manA (Mannose-6-phosphate isomerase), Staphylococcus aureus

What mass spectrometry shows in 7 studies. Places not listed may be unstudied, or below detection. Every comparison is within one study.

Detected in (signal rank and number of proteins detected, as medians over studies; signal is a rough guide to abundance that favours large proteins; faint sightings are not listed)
cultured cells — rank 480 of 1400 (6 studies, 290 to 1000)

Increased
6 h vs 3 h of growth [cells of Staphylococcus aureus USA300 LAC grown in TSB]: 5.8× (n=4)
16 h vs 3 h of growth [cells of Staphylococcus aureus USA300 LAC grown in TSB]: 3.8× (n=4)
growth in milk vs growth on bovine serum [Staphylococcus aureus JE2 (MRSA) cultures grown on agar]: 1.5× (n=5)

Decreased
6 µM L15 (5 h) vs DMSO [Staphylococcus aureus USA300 Lac (JE2) cells]: 3.4× (n=4)
growth on bovine serum vs growth on BHI [Staphylococcus aureus JE2 (MRSA) cultures grown on agar]: 2.9× (n=5)
growth in milk vs growth on BHI [Staphylococcus aureus JE2 (MRSA) cultures grown on agar]: 1.9× (n=5)

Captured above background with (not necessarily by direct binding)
probe Cl-PM-P1 10 µM vs DMSO [probe-labelled Staphylococcus aureus USA300 cells, avidin pull-down]: 2.1× (n=4)